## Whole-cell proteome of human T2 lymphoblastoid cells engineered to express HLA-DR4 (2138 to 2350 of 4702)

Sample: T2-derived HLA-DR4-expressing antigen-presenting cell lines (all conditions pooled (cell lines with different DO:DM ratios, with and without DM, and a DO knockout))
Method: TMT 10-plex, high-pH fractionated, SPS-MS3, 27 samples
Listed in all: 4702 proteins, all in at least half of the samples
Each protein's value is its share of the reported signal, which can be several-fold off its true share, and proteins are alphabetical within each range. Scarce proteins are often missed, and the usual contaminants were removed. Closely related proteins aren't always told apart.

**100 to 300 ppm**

| Gene | Accession | Protein |
| --- | --- | --- |
| ACAA1 | P09110 | 3-ketoacyl-CoA thiolase, peroxisomal |
| ARGLU1 | Q9NWB6 | Arginine and glutamate-rich protein 1 |
| ARID3B | Q8IVW6 | AT-rich interactive domain-containing protein 3B |
| ARL3 | P36405 | ADP-ribosylation factor-like protein 3 |
| B2RE30 | B2RE30 | cDNA, FLJ96895, highly similar to Homo sapiens TBC1 domain family, member 22A (TBC1D22A), mRNA |
| B4DN31 | B4DN31 | Chitinase domain-containing protein 1 |
| CCDC12 | J3KR35 | Coiled-coil domain containing 12, isoform CRA_a |
| CD22 | P20273 | B-cell receptor CD22 |
| CDKN2AIP | Q9NXV6 | CDKN2A-interacting protein |
| CHD8 | Q9HCK8 | Chromodomain-helicase-DNA-binding protein 8 |
| CNOT3 | A0A024R4R3 | CCR4-NOT transcription complex, subunit 3, isoform CRA_a |
| CWC27 | Q6UX04 | Spliceosome-associated protein CWC27 homolog |
| DDI2 | Q5TDH0 | Protein DDI1 homolog 2 |
| DENND3 | E9PF32 | DENN domain-containing protein 3 |
| DLGAP5 | Q15398 | Disks large-associated protein 5 |
| DNAJC11 | Q9NVH1 | DnaJ homolog subfamily C member 11 |
| EIF2B5 | Q13144 | Translation initiation factor eIF2B subunit epsilon |
| FARSA | K7ER00 | Phenylalanine--tRNA ligase alpha subunit |
| FXN | Q16595 | Frataxin, mitochondrial |
| GCDH | A0A024R7F9 | Glutaryl-Coenzyme A dehydrogenase, isoform CRA_a |
| GGA3 | Q9NZ52 | ADP-ribosylation factor-binding protein GGA3 |
| GTF2B | Q00403 | Transcription initiation factor IIB |
| GTF3C2 | Q8WUA4 | General transcription factor 3C polypeptide 2 |
| HAT1 | O14929 | Histone acetyltransferase type B catalytic subunit |
| HLTF | Q14527 | Helicase-like transcription factor |
| HMGN3 | A0A087WZE9 | High mobility group nucleosome-binding domain-containing protein 3 |
| IL18R1 | Q13478 | Interleukin-18 receptor 1 |
| INTS3 | Q68E01 | Integrator complex subunit 3 |
| ITGB3 | L7UUZ7 | Integrin beta |
| KAT7 | O95251 | Histone acetyltransferase KAT7 |
| KAT8 | Q9H7Z6 | Histone acetyltransferase KAT8 |
| KNOP1 | Q1ED39 | Lysine-rich nucleolar protein 1 |
| KNTC1 | P50748 | Kinetochore-associated protein 1 |
| LSM3 | B2R5H5 | cDNA, FLJ92476, highly similar to Homo sapiens LSM3 homolog, U6 small nuclear RNA associated (S. cerevisiae) (LSM3), mRNA |
| MAPK14 | Q16539 | Mitogen-activated protein kinase 14 |
| MRPL46 | Q9H2W6 | Large ribosomal subunit protein mL46 |
| MRPL49 | Q13405 | Large ribosomal subunit protein mL49 |
| MRPS11 | P82912 | Small ribosomal subunit protein uS11m |
| Nbla00360 | Q3LIB4 | 5'-(N(7)-methylguanosine 5'-triphospho)-[mRNA] hydrolase |
| NDUFAF1 | Q9Y375 | Complex I intermediate-associated protein 30, mitochondrial |
| NEK6 | Q9HC98 | Serine/threonine-protein kinase Nek6 |
| NF1 | P21359 | Neurofibromin |
| NOM1 | Q5C9Z4 | Nucleolar MIF4G domain-containing protein 1 |
| NUP85 | Q9BW27 | Nuclear pore complex protein Nup85 |
| OGFOD1 | Q8N543 | Prolyl 3-hydroxylase OGFOD1 |
| POLR1E | Q9GZS1 | DNA-directed RNA polymerase I subunit RPA49 |
| PRMT3 | O60678 | Protein arginine N-methyltransferase 3 |
| PSMD10 | O75832 | 26S proteasome non-ATPase regulatory subunit 10 |
| RABGAP1 | Q9Y3P9 | Rab GTPase-activating protein 1 |
| RIOX2 | Q8IUF8 | Ribosomal oxygenase 2 |
| RPLP1 | Q6FG99 | RPLP1 protein |
| RPP30 | P78346 | Ribonuclease P protein subunit p30 |
| SEPHS1 | P49903 | Selenide, water dikinase 1 |
| SSBP1 | Q04837 | Single-stranded DNA-binding protein, mitochondrial |
| STEEP1 | Q9H5V9 | STING ER exit protein |
| STOML2 | Q9UJZ1 | Stomatin-like protein 2, mitochondrial |
| THG1L | Q9NWX6 | Probable tRNA(His) guanylyltransferase |
| TIAL1 | Q01085 | Nucleolysin TIAR |
| TIMM13 | Q9Y5L4 | Mitochondrial import inner membrane translocase subunit Tim13 |
| TRAF3IP3 | Q9Y228 | TRAF3-interacting JNK-activating modulator |
| TRAPPC10 | P48553 | Trafficking protein particle complex subunit 10 |
| UBLCP1 | Q8WVY7 | Ubiquitin-like domain-containing CTD phosphatase 1 |
| VARS2 | A0A140TA35 | Valine--tRNA ligase, mitochondrial |
| WDHD1 | O75717 | WD repeat and HMG-box DNA-binding protein 1 |
| ZMYM3 | A6NHB5 | Zinc finger MYM-type protein 3 |
| ZNF787 | Q6DD87 | Zinc finger protein 787 |

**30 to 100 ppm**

| Gene or accession | Accession | Name |
| --- | --- | --- |
| A0A0U1RRH7 | A0A0U1RRH7 | Histone H2A |
| A0A140VJQ6 | A0A140VJQ6 | Testicular tissue protein Li 132 |
| A8K4P8 | A8K4P8 | cDNA FLJ75337 |
| A8K8N3 | A8K8N3 | cDNA FLJ78740, highly similar to Homo sapiens sperm associated antigen 5 (SPAG5), mRNA |
| A8K8Z3 | A8K8Z3 | cDNA FLJ77613, highly similar to Homo sapiens tousled-like kinase 1 (TLK1), mRNA |
| ABCB7 | A0A0S2Z2Z3 | ATP-binding cassette sub-family B member 7 isoform 1 |
| ABCC1 | P33527 | Multidrug resistance-associated protein 1 |
| ABCF3 | A0A0S2Z5L1 | ATP-binding cassette sub-family F member 3 isoform 1 |
| ADD1 | P35611 | Alpha-adducin |
| ADI1 | Q9BV57 | Acireductone dioxygenase |
| AKAP8 | O43823 | A-kinase anchor protein 8 |
| ALDH3A2 | P51648 | Aldehyde dehydrogenase family 3 member A2 |
| ALG1 | Q9BT22 | Chitobiosyldiphosphodolichol beta-mannosyltransferase |
| AP1GBP1 | A0A024R0X0 | AP1 gamma subunit binding protein 1, isoform CRA_d |
| APOBEC3B | B0QYD3 | DNA dC->dU-editing enzyme APOBEC-3B |
| APTX | Q7Z2E3 | Aprataxin |
| ATP6V1H | Q9UI12 | V-type proton ATPase subunit H |
| B2R5J1 | B2R5J1 | cDNA, FLJ92494, highly similar to Homo sapiens GABA(A) receptor-associated protein (GABARAP), mRNA |
| B2R6N9 | B2R6N9 | cDNA, FLJ93042, highly similar to Homo sapiens signal sequence receptor, alpha (translocon-associated protein alpha) (SSR1), mRNA |
| B2R7X3 | B2R7X3 | cDNA, FLJ93645, highly similar to Homo sapiens chromatin assembly factor 1, subunit B (p60) (CHAF1B),mRNA |
| B2RAK1 | B2RAK1 | cDNA, FLJ94965, highly similar to Homo sapiens leucyl/cystinyl aminopeptidase (LNPEP), mRNA |
| B2RAL4 | B2RAL4 | cDNA, FLJ94989, highly similar to Homo sapiens signaling lymphocytic activation molecule family member 1 (SLAMF1), mRNA |
| B2RBP7 | B2RBP7 | cDNA, FLJ95623, highly similar to Homo sapiens differentially expressed in FDCP 6 homolog (mouse) (DEF6), mRNA |
| B4DG73 | B4DG73 | cDNA FLJ56431, highly similar to Conserved oligomeric Golgi complex component 6 |
| B4DMM7 | B4DMM7 | cDNA FLJ59722, highly similar to Retinoblastoma-binding protein 5 |
| B7Z8W8 | B7Z8W8 | Reticulon |
| B7Z8Y7 | B7Z8Y7 | cDNA FLJ61700, highly similar to ATP-dependent DNA helicase Q5 (EC 3.6.1.-) |
| BANF1 | A0A024R5H0 | Barrier to autointegration factor 1, isoform CRA_a |
| BRF1 | F8VS36 | BRF1 homolog, subunit of RNA polymerase III transcription initiation factor IIIB (S. cerevisiae), isoform CRA_d |
| CARMIL2 | Q6F5E8 | Capping protein, Arp2/3 and myosin-I linker protein 2 |
| CCDC51 | Q96ER9 | Mitochondrial potassium channel |
| CHD1L | Q86WJ1 | Chromodomain-helicase-DNA-binding protein 1-like |
| CHTF18 | E7EXA6 | Chromosome transmission fidelity protein 18 homolog |
| CISD2 | Q8N5K1 | CDGSH iron-sulfur domain-containing protein 2 |
| CLASRP | Q8N2M8 | CLK4-associating serine/arginine rich protein |
| CRYZL1 | O95825 | Quinone oxidoreductase-like protein 1 |
| CZIB | Q9NWV4 | CXXC motif containing zinc binding protein |
| DCP2 | Q8IU60 | m7GpppN-mRNA hydrolase |
| DCTN4 | Q9UJW0 | Dynactin subunit 4 |
| DHRS7 | Q9Y394 | Dehydrogenase/reductase SDR family member 7 |
| DNAJC10 | Q8IXB1 | DnaJ homolog subfamily C member 10 |
| DPH5 | Q9H2P9 | Diphthine methyl ester synthase |
| E5KT65 | E5KT65 | DNA-directed RNA polymerase subunit RPABC1 |
| ECI1 | P42126 | Enoyl-CoA delta isomerase 1, mitochondrial |
| EIF2B2 | P49770 | Translation initiation factor eIF2B subunit beta |
| EP300 | Q09472 | Histone acetyltransferase p300 |
| EPN1 | Q9Y6I3 | Epsin-1 |
| ERCC4 | Q92889 | DNA repair endonuclease XPF |
| ERCC5-202 | A0A090J7P6 | ERCC5-202 protein |
| ERGIC3 | H0Y5K5 | Endoplasmic reticulum-Golgi intermediate compartment protein 3 |
| FARS2 | O95363 | Phenylalanine--tRNA ligase, mitochondrial |
| FIBP | O43427 | Acidic fibroblast growth factor intracellular-binding protein |
| GABARAPL2 | P60520 | Gamma-aminobutyric acid receptor-associated protein-like 2 |
| GATM | A0A024R5Q4 | Glycine amidinotransferase (L-arginine:glycine amidinotransferase), isoform CRA_a |
| GGA1 | Q9UJY5 | ADP-ribosylation factor-binding protein GGA1 |
| GIT1 | Q9Y2X7 | ARF GTPase-activating protein GIT1 |
| GLG1 | Q92896 | Golgi apparatus protein 1 |
| HACD3 | Q9P035 | Very-long-chain (3R)-3-hydroxyacyl-CoA dehydratase 3 |
| hCG_19665 | A0A024QZF1 | HCG19665, isoform CRA_a |
| hCG_23341 | B4DW13 | HCG23341, isoform CRA_d |
| HEATR5B | B9EK47 | HEAT repeat containing 5B |
| HEL-S-77p | V9HW00 | Epididymis secretory sperm binding protein Li 77p |
| HINT2 | Q9BX68 | Adenosine 5'-monophosphoramidase HINT2 |
| HLA-C | P10321 | HLA class I histocompatibility antigen, C alpha chain |
| HMGCL | P35914 | Hydroxymethylglutaryl-CoA lyase, mitochondrial |
| IGBP1 | P78318 | Immunoglobulin-binding protein 1 |
| INPP5K | Q9BT40 | Inositol polyphosphate 5-phosphatase K |
| INTS6 | Q9UL03 | Integrator complex subunit 6 |
| ISCU | Q9H1K1 | Iron-sulfur cluster assembly enzyme ISCU |
| KEAP1 | A0A024R7C0 | Kelch-like ECH-associated protein 1, isoform CRA_a |
| KIAA1524 | A0A087X211 | Protein CIP2A |
| LAMP1 | P11279 | Lysosome-associated membrane glycoprotein 1 |
| LANCL1 | A0A024R3Z5 | LanC lantibiotic synthetase component C-like 1 (Bacterial), isoform CRA_b |
| LCMT1 | Q9UIC8 | Leucine carboxyl methyltransferase 1 |
| LSM2 | Q9Y333 | U6 snRNA-associated Sm-like protein LSm2 |
| MAK16 | Q9BXY0 | Protein MAK16 homolog |
| MAPK8 | A1L4K2 | Mitogen-activated protein kinase |
| METAP2 | P50579 | Methionine aminopeptidase 2 |
| MPHOSPH8 | Q99549 | M-phase phosphoprotein 8 |
| MRPL28 | Q13084 | Large ribosomal subunit protein bL28m |
| MRPL33 | O75394 | Large ribosomal subunit protein bL33m |
| MRPL40 | Q9NQ50 | Large ribosomal subunit protein mL40 |
| MRPS15 | P82914 | Small ribosomal subunit protein uS15m |
| MRPS2 | A0A024R8D4 | Mitochondrial ribosomal protein S2, isoform CRA_a |
| MRPS23 | Q9Y3D9 | Small ribosomal subunit protein mS23 |
| MRPS26 | Q9BYN8 | Small ribosomal subunit protein mS26 |
| MTCH2 | Q9Y6C9 | Mitochondrial carrier homolog 2 |
| MTIF2 | P46199 | Translation initiation factor IF-2, mitochondrial |
| NDUFA2 | O43678 | NADH dehydrogenase [ubiquinone] 1 alpha subcomplex subunit 2 |
| NDUFC2 | O95298 | NADH dehydrogenase [ubiquinone] 1 subunit C2 |
| NDUFS6 | O75380 | NADH dehydrogenase [ubiquinone] iron-sulfur protein 6, mitochondrial |
| NELFA | A0A0C4DFX9 | Negative elongation factor A |
| NHP2 | Q9NX24 | H/ACA ribonucleoprotein complex subunit 2 |
| NOC4L | Q9BVI4 | Nucleolar complex protein 4 homolog |
| NOL7 | A0A024QZW2 | Nucleolar protein 7, 27kDa, isoform CRA_a |
| NQO1 | P15559 | NAD(P)H dehydrogenase [quinone] 1 |
| NUP88 | Q99567 | Nuclear pore complex protein Nup88 |
| OSGEP | Q9NPF4 | tRNA N6-adenosine threonylcarbamoyltransferase |
| PCYT2 | Q99447 | Ethanolamine-phosphate cytidylyltransferase |
| PIK3R4 | A0JP11 | Phosphoinositide-3-kinase, regulatory subunit 4 |
| PITHD1 | Q9GZP4 | PITH domain-containing protein 1 |
| POFUT1 | Q9H488 | GDP-fucose protein O-fucosyltransferase 1 |
| POLR3D | P05423 | DNA-directed RNA polymerase III subunit RPC4 |
| PPFIA1 | Q13136 | Liprin-alpha-1 |
| PPIF | A0A024QZS4 | Peptidyl-prolyl cis-trans isomerase |
| PPIL2 | A0A024R1C1 | Peptidylprolyl isomerase (Cyclophilin)-like 2, isoform CRA_b |
| PPME1 | Q9Y570 | Protein phosphatase methylesterase 1 |
| PPP4C | A0A024R625 | Serine/threonine-protein phosphatase |
| PRKAA1 | Q13131 | 5'-AMP-activated protein kinase catalytic subunit alpha-1 |
| PRKACA | A0A024R7J0 | Protein kinase, cAMP-dependent, catalytic, alpha, isoform CRA_c |
| QTRT1 | B2RAR3 | Queuine tRNA-ribosyltransferase |
| RAB21 | A0A024RBA9 | RAB21, member RAS oncogene family, isoform CRA_a |
| RAB8B | Q92930 | Ras-related protein Rab-8B |
| RASSF2 | P50749 | Ras association domain-containing protein 2 |
| RBBP4 | Q09028 | Histone-binding protein RBBP4 |
| RELA | Q04206 | Transcription factor p65 |
| RGS10 | O43665 | Regulator of G-protein signaling 10 |
| RGS14 | A0A024R7N4 | Regulator of G-protein signalling 14, isoform CRA_a |
| RNASEH2A | O75792 | Ribonuclease H2 subunit A |
| RNF113A | O15541 | E3 ubiquitin-protein ligase RNF113A |
| RNGTT | O60942 | mRNA-capping enzyme |
| RNPS1 | D3DU92 | RNA binding protein S1 |
| ROCK2 | O75116 | Rho-associated protein kinase 2 |
| SAP30 | O75446 | Histone deacetylase complex subunit SAP30 |
| SEC24B | O95487 | Protein transport protein Sec24B |
| SH3BGRL3 | D3DPK5 | SH3 domain binding glutamic acid-rich protein like 3, isoform CRA_a |
| SIPA1L1 | O43166 | Signal-induced proliferation-associated 1-like protein 1 |
| SLC16A1 | P53985 | Monocarboxylate transporter 1 |
| SLC4A7 | B5M450 | Anion exchange protein |
| SLC7A5 | Q01650 | Large neutral amino acids transporter small subunit 1 |
| SMC5 | Q8IY18 | Structural maintenance of chromosomes protein 5 |
| SNAP29 | O95721 | Synaptosomal-associated protein 29 |
| SUDS3 | Q9H7L9 | Sin3 histone deacetylase corepressor complex component SDS3 |
| TCF12 | A0A024R5Z0 | Transcription factor 12 (HTF4, helix-loop-helix transcription factors 4), isoform CRA_b |
| TIMM10 | P62072 | Mitochondrial import inner membrane translocase subunit Tim10 |
| TMED5 | Q9Y3A6 | Transmembrane emp24 domain-containing protein 5 |
| TMEM263 | Q8WUH6 | Transmembrane protein 263 |
| TMX2 | Q9Y320 | Thioredoxin-related transmembrane protein 2 |
| TTC4 | O95801 | Tetratricopeptide repeat protein 4 |
| UBE3A | Q05086 | Ubiquitin-protein ligase E3A |
| UBFD1 | O14562 | Ubiquitin domain-containing protein UBFD1 |
| UBQLN4 | Q9NRR5 | Ubiquilin-4 |
| UQCRB | P14927 | Cytochrome b-c1 complex subunit 7 |
| WDR77 | Q9BQA1 | Methylosome protein WDR77 |
| ZMAT2 | Q96NC0 | Zinc finger matrin-type protein 2 |
| ZNF198 | A0A024RDS3 | Zinc finger protein 198, isoform CRA_b |
| ZNF592 | Q92610 | Zinc finger protein 592 |